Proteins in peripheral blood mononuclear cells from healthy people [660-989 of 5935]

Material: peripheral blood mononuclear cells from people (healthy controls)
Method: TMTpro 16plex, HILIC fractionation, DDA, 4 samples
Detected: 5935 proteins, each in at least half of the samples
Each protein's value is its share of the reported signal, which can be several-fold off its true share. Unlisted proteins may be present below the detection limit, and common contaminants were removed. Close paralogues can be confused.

rank,gene,protein,share (ppm)
660,GIMAP5,GTPase IMAP family member 5,370
661,SDHA,"Succinate dehydrogenase [ubiquinone] flavoprotein subunit, mitochondrial",370
662,TRIM25,E3 ubiquitin/ISG15 ligase TRIM25,370
663,EIF4B,Eukaryotic translation initiation factor 4B,370
664,RPS4X,"Small ribosomal subunit protein eS4, X isoform",370
665,IARS2,"Isoleucine--tRNA ligase, mitochondrial",370
666,ATP6V1A,V-type proton ATPase catalytic subunit A,370
667,SLFN5,Schlafen family member 5,370
668,RBM25,RNA-binding protein 25,370
669,LACTB,"Serine beta-lactamase-like protein LACTB, mitochondrial",360
670,WAS,Actin nucleation-promoting factor WAS,360
671,CACYBP,Calcyclin-binding protein,360
672,MAP2K2,Dual specificity mitogen-activated protein kinase kinase 2,360
673,DYNC1I2,Cytoplasmic dynein 1 intermediate chain 2,360
674,SART1,U4/U6.U5 tri-snRNP-associated protein 1,360
675,UBE2L3/UBE2L5,Ubiquitin-conjugating enzyme E2 L3,360
676,DNM1L,Dynamin-1-like protein,360
677,GOLGA3,Golgin subfamily A member 3,360
678,TMSB4X,Thymosin beta-4,360
679,EIF2S1,Eukaryotic translation initiation factor 2 subunit 1,360
680,SARNP,SAP domain-containing ribonucleoprotein,360
681,MTREX,Exosome RNA helicase MTR4,360
682,MPO,Myeloperoxidase,360
683,BTF3L4,Transcription factor BTF3 homolog 4,360
684,CCDC88B,Coiled-coil domain-containing protein 88B,360
685,RPS10,,360
686,RPS11,Small ribosomal subunit protein uS17,360
687,ANKRD44,Serine/threonine-protein phosphatase 6 regulatory ankyrin repeat subunit B,360
688,RPS25,Small ribosomal subunit protein eS25,360
689,AKR1B1,Aldo-keto reductase family 1 member B1,360
690,RPS6,Small ribosomal subunit protein eS6,360
691,PML,Protein PML,360
692,ZZEF1,Zinc finger ZZ-type and EF-hand domain-containing protein 1,360
693,AP3D1,AP-3 complex subunit delta-1,360
694,EEF1B2,Elongation factor 1-beta,350
695,CARS1,"Cysteine--tRNA ligase, cytoplasmic",350
696,RANBP1,Ran-specific GTPase-activating protein,350
697,PDS5A,Sister chromatid cohesion protein PDS5 homolog A,350
698,TBCA,Tubulin-specific chaperone A,350
699,CTTN,Src substrate cortactin,350
700,DNAJC9,DnaJ homolog subfamily C member 9,350
701,OTUB1,Ubiquitin thioesterase OTUB1,350
702,PRKCB,Protein kinase C beta type,350
703,BCLAF1,Bcl-2-associated transcription factor 1,350
704,EML4,Echinoderm microtubule-associated protein-like 4,350
705,LYN,Tyrosine-protein kinase Lyn,350
706,SNX5,Sorting nexin-5,350
707,THUMPD1,THUMP domain-containing protein 1,350
708,MARCKS,Myristoylated alanine-rich C-kinase substrate,350
709,OAS2,2'-5'-oligoadenylate synthase 2,350
710,STT3A,Dolichyl-diphosphooligosaccharide--protein glycosyltransferase subunit STT3A,350
711,DDX6,Probable ATP-dependent RNA helicase DDX6,350
712,SNRPA,U1 small nuclear ribonucleoprotein A,350
713,PTPRJ,Receptor-type tyrosine-protein phosphatase eta,350
714,PSMA5,Proteasome subunit alpha type-5,350
715,RSL1D1,Ribosomal L1 domain-containing protein 1,350
716,SAE1,SUMO-activating enzyme subunit 1,350
717,ARHGAP4,Rho GTPase-activating protein 4,350
718,RCSD1,CapZ-interacting protein,350
719,TWF2,Twinfilin-2,350
720,TPM1,Tropomyosin alpha-1 chain,350
721,PARVB,Beta-parvin,350
722,GRB2,Growth factor receptor-bound protein 2,350
723,NOP56,Nucleolar protein 56,350
724,CBX3,Chromobox protein homolog 3,350
725,NUP153,Nuclear pore complex protein Nup153,350
726,APBB1IP,Amyloid beta A4 precursor protein-binding family B member 1-interacting protein,350
727,STK26,Serine/threonine-protein kinase 26,350
728,CUL3,Cullin-3,350
729,CAD,Multifunctional protein CAD,350
730,RAB2A,Ras-related protein Rab-2A,350
731,POLR2B,DNA-directed RNA polymerase II subunit RPB2,340
732,SCFD1,Sec1 family domain-containing protein 1,340
733,ARRB2,Beta-arrestin-2,340
734,NCF1/NCF1B/NCF1C,Neutrophil cytosol factor 1,340
735,WASHC2C,WASH complex subunit 2C,340
736,RASA3,Ras GTPase-activating protein 3,340
737,ARAP1,"Arf-GAP with Rho-GAP domain, ANK repeat and PH domain-containing protein 1",340
738,GTF2I,General transcription factor II-I,340
739,CPT1A,"Carnitine O-palmitoyltransferase 1, liver isoform",340
740,CDC37,Hsp90 co-chaperone Cdc37,340
741,COPS4,COP9 signalosome complex subunit 4,340
742,TAP1,Antigen peptide transporter 1,340
743,MYL9,Myosin regulatory light polypeptide 9,340
744,GSPT1,Eukaryotic peptide chain release factor GTP-binding subunit ERF3A,340
745,NEK9,Serine/threonine-protein kinase Nek9,340
746,SYMPK,Symplekin,340
747,CD14,Monocyte differentiation antigen CD14,340
748,GP1BA,Platelet glycoprotein Ib alpha chain,340
749,STOM,Stomatin,340
750,CHCHD3,MICOS complex subunit MIC19,340
751,SRSF5,Serine/arginine-rich splicing factor 5,340
752,SKAP2,Src kinase-associated phosphoprotein 2,340
753,PPP1R18,Phostensin,340
754,SON,Protein SON,340
755,NASP,Nuclear autoantigenic sperm protein,340
756,RUVBL1,RuvB-like 1,340
757,SUCLA2,"Succinate--CoA ligase [ADP-forming] subunit beta, mitochondrial",340
758,FLOT1,Flotillin-1,340
759,RPS18,Small ribosomal subunit protein uS13,340
760,TRAF3IP3,TRAF3-interacting JNK-activating modulator,330
761,FH,"Fumarate hydratase, mitochondrial",330
762,GZMH,Granzyme H,330
763,PSMC5,26S proteasome regulatory subunit 8,330
764,PTGES3,Prostaglandin E synthase 3,330
765,VWF,von Willebrand factor,330
766,PLEK,Pleckstrin,330
767,PGLS,6-phosphogluconolactonase,330
768,PRAM1,PML-RARA-regulated adapter molecule 1,330
769,EIF3G,Eukaryotic translation initiation factor 3 subunit G,330
770,CPPED1,Serine/threonine-protein phosphatase CPPED1,330
771,PCBP1,Poly(rC)-binding protein 1,330
772,PGAM1,Phosphoglycerate mutase 1,330
773,PTK2B,Protein-tyrosine kinase 2-beta,330
774,HNRNPF,Heterogeneous nuclear ribonucleoprotein F,330
775,CSDE1,Cold shock domain-containing protein E1,330
776,XPO1,Exportin-1,330
777,DCPS,m7GpppX diphosphatase,330
778,PACSIN2,Protein kinase C and casein kinase substrate in neurons protein 2,330
779,PPA1,Inorganic pyrophosphatase,330
780,DLAT,"Dihydrolipoyllysine-residue acetyltransferase component of pyruvate dehydrogenase complex, mitochondrial",330
781,TMEM43,Transmembrane protein 43,330
782,SNX2,Sorting nexin-2,330
783,DDX23,Probable ATP-dependent RNA helicase DDX23,330
784,S100A11,Protein S100-A11,330
785,H3-7,Histone H3-7,330
786,ARHGAP1,Rho GTPase-activating protein 1,330
787,APAF1,Apoptotic protease-activating factor 1,330
788,NCF2,Neutrophil cytosol factor 2,330
789,PSMA4,Proteasome subunit alpha type-4,330
790,NDUFA4,Cytochrome c oxidase subunit NDUFA4,330
791,RUFY1,RUN and FYVE domain-containing protein 1,330
792,NUP98,Nuclear pore complex protein Nup98-Nup96,330
793,THOC2,THO complex subunit 2,330
794,HMGN2,Non-histone chromosomal protein HMG-17,330
795,AFG3L2,Mitochondrial inner membrane m-AAA protease component AFG3L2,330
796,RBBP4,Histone-binding protein RBBP4,320
797,FEN1,Flap endonuclease 1,320
798,MYCBP2,E3 ubiquitin-protein ligase MYCBP2,320
799,ATIC,Bifunctional purine biosynthesis protein ATIC,320
800,RANBP3,Ran-binding protein 3,320
801,GUSB,Beta-glucuronidase,320
802,CCAR1,Cell division cycle and apoptosis regulator protein 1,320
803,OSBPL8,Oxysterol-binding protein-related protein 8,320
804,GARS1,Glycine--tRNA ligase,320
805,ECH1,"Delta(3,5)-Delta(2,4)-dienoyl-CoA isomerase, mitochondrial",320
806,TCERG1,Transcription elongation regulator 1,320
807,USP15,Ubiquitin carboxyl-terminal hydrolase 15,320
808,GNB4,Guanine nucleotide-binding protein subunit beta-4,320
809,BLVRB,Flavin reductase (NADPH),320
810,DDX42,ATP-dependent RNA helicase DDX42,320
811,AP2M1,AP-2 complex subunit mu,320
812,PURA,Transcriptional activator protein Pur-alpha,320
813,STMN1,Stathmin,320
814,NOLC1,Nucleolar and coiled-body phosphoprotein 1,320
815,ME2,"NAD-dependent malic enzyme, mitochondrial",320
816,DNAJA1,DnaJ homolog subfamily A member 1,320
817,UBE2N/UBE2NL,Ubiquitin-conjugating enzyme E2 N,320
818,SRP14,Signal recognition particle 14 kDa protein,320
819,ATP6V1H,V-type proton ATPase subunit H,320
820,TPP1,Tripeptidyl-peptidase 1,320
821,BZW1,eIF5-mimic protein 2,320
822,PARP14,Protein mono-ADP-ribosyltransferase PARP14,320
823,LCK,Tyrosine-protein kinase Lck,320
824,HARS1,"Histidine--tRNA ligase, cytoplasmic",320
825,WIPF1,WAS/WASL-interacting protein family member 1,320
826,ATP2B4,Plasma membrane calcium-transporting ATPase 4,310
827,DKC1,H/ACA ribonucleoprotein complex subunit DKC1,310
828,DNAJB1,DnaJ homolog subfamily B member 1,310
829,S100A6,Protein S100-A6,310
830,NFKB1,Nuclear factor NF-kappa-B p105 subunit,310
831,PLCB2,"1-phosphatidylinositol 4,5-bisphosphate phosphodiesterase beta-2",310
832,HSPH1,Heat shock protein 105 kDa,310
833,ST13/ST13P5,Hsc70-interacting protein,310
834,AKR1A1,Aldo-keto reductase family 1 member A1,310
835,PREP,Prolyl endopeptidase,310
836,MICAL1,[F-actin]-monooxygenase MICAL1,310
837,OPTN,Optineurin,310
838,CTBP1,C-terminal-binding protein 1,310
839,SORL1,Sortilin-related receptor,310
840,LETM1,Mitochondrial proton/calcium exchanger protein,310
841,RAB27A,Ras-related protein Rab-27A,310
842,NUCB1,Nucleobindin-1,310
843,WARS1,"Tryptophan--tRNA ligase, cytoplasmic",310
844,FTL,Ferritin light chain,310
845,SUPT5H,Transcription elongation factor SPT5,310
846,PPM1G,Protein phosphatase 1G,310
847,CPNE1,Copine-1,310
848,CSE1L,Exportin-2,310
849,TES,Testin,310
850,PSPC1,Paraspeckle component 1,310
851,RPL24,Large ribosomal subunit protein eL24,310
852,KHDRBS1,"KH domain-containing, RNA-binding, signal transduction-associated protein 1",310
853,NONO,Non-POU domain-containing octamer-binding protein,310
854,RAB5C,Ras-related protein Rab-5C,310
855,BCAP31,B-cell receptor-associated protein 31,310
856,GNAI2/GNAI1,Guanine nucleotide-binding protein G(i) subunit alpha-2,310
857,LUC7L2,Putative RNA-binding protein Luc7-like 2,310
858,TRAP1,"Heat shock protein 75 kDa, mitochondrial",310
859,HBA1,Hemoglobin subunit alpha,300
860,SRSF7,Serine/arginine-rich splicing factor 7,300
861,DDOST,Dolichyl-diphosphooligosaccharide--protein glycosyltransferase 48 kDa subunit,300
862,RAD23B,UV excision repair protein RAD23 homolog B,300
863,MT-CO2,Cytochrome c oxidase subunit 2,300
864,PTMA,Prothymosin alpha,300
865,RABEP1,Rab GTPase-binding effector protein 1,300
866,HK3,Hexokinase-3,300
867,GMIP,GEM-interacting protein,300
868,PRPSAP2,Phosphoribosyl pyrophosphate synthase-associated protein 2,300
869,GSS,Glutathione synthetase,300
870,RNH1,Ribonuclease inhibitor,300
871,PFKP,"ATP-dependent 6-phosphofructokinase, platelet type",300
872,PDCD4,Programmed cell death protein 4,300
873,ARPC4,Actin-related protein 2/3 complex subunit 4,300
874,KIF2A,Kinesin-like protein KIF2A,300
875,RPS8,Small ribosomal subunit protein eS8,300
876,HPCAL1/HPCA,Hippocalcin-like protein 1,300
877,PLAA,Phospholipase A-2-activating protein,300
878,PITRM1,"Presequence protease, mitochondrial",300
879,USP39,Ubiquitin carboxyl-terminal hydrolase 39,300
880,UBA7,Ubiquitin-like modifier-activating enzyme 7,300
881,RPL15,Large ribosomal subunit protein eL15,300
882,SERPINB9,Serpin B9,300
883,ITPR1,"Inositol 1,4,5-trisphosphate-gated calcium channel ITPR1",300
884,USP14,Ubiquitin carboxyl-terminal hydrolase 14,290
885,CTSD,Cathepsin D,290
886,TRIP12,E3 ubiquitin-protein ligase TRIP12,290
887,CTSS,Cathepsin S,290
888,PTPN1,Tyrosine-protein phosphatase non-receptor type 1,290
889,ECPAS,Proteasome adapter and scaffold protein ECM29,290
890,UBE2V2,Ubiquitin-conjugating enzyme E2 variant 2,290
891,TARS1,"Threonine--tRNA ligase 1, cytoplasmic",290
892,DCTN2,Dynactin subunit 2,290
893,RAB27B,Ras-related protein Rab-27B,290
894,ARHGEF7,Rho guanine nucleotide exchange factor 7,290
895,PSMD11,26S proteasome non-ATPase regulatory subunit 11,290
896,GNA13,Guanine nucleotide-binding protein subunit alpha-13,290
897,SLC25A11,Mitochondrial 2-oxoglutarate/malate carrier protein,290
898,SEC24C,Protein transport protein Sec24C,290
899,NOMO1/NOMO2,BOS complex subunit NOMO1,290
900,JAK1,Tyrosine-protein kinase JAK1,290
901,CD36,Platelet glycoprotein 4,290
902,EIF3H,Eukaryotic translation initiation factor 3 subunit H,290
903,NDUFV1,"NADH dehydrogenase [ubiquinone] flavoprotein 1, mitochondrial",290
904,EIF4G2,Eukaryotic translation initiation factor 4 gamma 2,290
905,ARPC5L,Actin-related protein 2/3 complex subunit 5-like protein,290
906,AK3,"GTP:AMP phosphotransferase AK3, mitochondrial",290
907,NACA,Nascent polypeptide-associated complex subunit alpha,290
908,SHTN1,Shootin-1,290
909,WDR11,WD repeat-containing protein 11,290
910,PSMC1,26S proteasome regulatory subunit 4,290
911,PCMT1,Protein-L-isoaspartate(D-aspartate) O-methyltransferase,290
912,GLYR1,Cytokine-like nuclear factor N-PAC,290
913,USP47,Ubiquitin carboxyl-terminal hydrolase 47,290
914,EIF4H,Eukaryotic translation initiation factor 4H,290
915,TBCB,Tubulin-folding cofactor B,280
916,ARHGEF18,Rho guanine nucleotide exchange factor 18,280
917,ACAP2,"Arf-GAP with coiled-coil, ANK repeat and PH domain-containing protein 2",280
918,SMARCD2,SWI/SNF-related matrix-associated actin-dependent regulator of chromatin subfamily D member 2,280
919,GIMAP8,GTPase IMAP family member 8,280
920,PACS1,Phosphofurin acidic cluster sorting protein 1,280
921,SSRP1,FACT complex subunit SSRP1,280
922,PSMB1,Proteasome subunit beta type-1,280
923,TERF2IP,Telomeric repeat-binding factor 2-interacting protein 1,280
924,OSBP,Oxysterol-binding protein 1,280
925,GLOD4,Glyoxalase domain-containing protein 4,280
926,PNP,Purine nucleoside phosphorylase,280
927,RTN1,Reticulon-1,280
928,YWHAB,14-3-3 protein beta/alpha,280
929,EIF3D,Eukaryotic translation initiation factor 3 subunit D,280
930,STRN,Striatin,280
931,CRYBG1,Beta/gamma crystallin domain-containing protein 1,280
932,UFD1,Ubiquitin recognition factor in ER-associated degradation protein 1,280
933,HLA-C,"HLA class I histocompatibility antigen, C alpha chain",280
934,IGHG1,Immunoglobulin heavy constant gamma 1,280
935,H1-2,Histone H1.2,280
936,RBM12,RNA-binding protein 12,280
937,LRRC47,Leucine-rich repeat-containing protein 47,270
938,UQCRFS1/UQCRFS1P1,"Cytochrome b-c1 complex subunit Rieske, mitochondrial",270
939,IGHM,Immunoglobulin heavy constant mu,270
940,STAG2,Cohesin subunit SA-2,270
941,EHD4,EH domain-containing protein 4,270
942,FARSB,Phenylalanine--tRNA ligase beta subunit,270
943,GMFG,Glia maturation factor gamma,270
944,ACSL1,Long-chain-fatty-acid--CoA ligase 1,270
945,CSNK2A1/CSNK2A3,Casein kinase II subunit alpha,270
946,CTSZ,Cathepsin Z,270
947,RHOG,Rho-related GTP-binding protein RhoG,270
948,SUPT6H,Transcription elongation factor SPT6,270
949,LNPEP,Leucyl-cystinyl aminopeptidase,270
950,SNRPA1,U2 small nuclear ribonucleoprotein A',270
951,KARS1,Lysine--tRNA ligase,270
952,ERO1A,ERO1-like protein alpha,270
953,AP2B1,AP-2 complex subunit beta,270
954,STX7,Syntaxin-7,270
955,ADSL,Adenylosuccinate lyase,270
956,RPS23,Small ribosomal subunit protein uS12,270
957,ADD3,Gamma-adducin,270
958,MTPN,Myotrophin,270
959,SNX6,Sorting nexin-6,270
960,XPNPEP1,Xaa-Pro aminopeptidase 1,270
961,RPS6KA1,Ribosomal protein S6 kinase alpha-1,270
962,RBM8A,RNA-binding protein 8A,270
963,MAT2A,S-adenosylmethionine synthase isoform type-2,270
964,GMPS,GMP synthase [glutamine-hydrolyzing],270
965,H2AZ2/H2AZ1,Histone H2A.V,270
966,MCM7,DNA replication licensing factor MCM7,270
967,MCM3,DNA replication licensing factor MCM3,270
968,HLA-DRA,"HLA class II histocompatibility antigen, DR alpha chain",270
969,NIBAN1,Protein Niban 1,270
970,ARFGEF1,Brefeldin A-inhibited guanine nucleotide-exchange protein 1,260
971,BSG,Basigin,260
972,PPP2R2A,Serine/threonine-protein phosphatase 2A 55 kDa regulatory subunit B alpha isoform,260
973,HNRNPAB,Heterogeneous nuclear ribonucleoprotein A/B,260
974,PBRM1,Protein polybromo-1,260
975,BZW2,eIF5-mimic protein 1,260
976,TNPO1,Transportin-1,260
977,FAM107B,Protein FAM107B,260
978,XPO7,Exportin-7,260
979,ETF1,Eukaryotic peptide chain release factor subunit 1,260
980,PDPR,"Pyruvate dehydrogenase phosphatase regulatory subunit, mitochondrial",260
981,TIAL1,Nucleolysin TIAR,260
982,MYLK,"Myosin light chain kinase, smooth muscle",260
983,SEC22B,Vesicle-trafficking protein SEC22b,260
984,AP1G1,AP-1 complex subunit gamma-1,260
985,PSMD6,26S proteasome non-ATPase regulatory subunit 6,260
986,PSMD12,26S proteasome non-ATPase regulatory subunit 12,260
987,ERP44,Endoplasmic reticulum resident protein 44,260
988,CHMP7,Charged multivesicular body protein 7,260
989,PPP3CA,Protein phosphatase 3 catalytic subunit alpha,260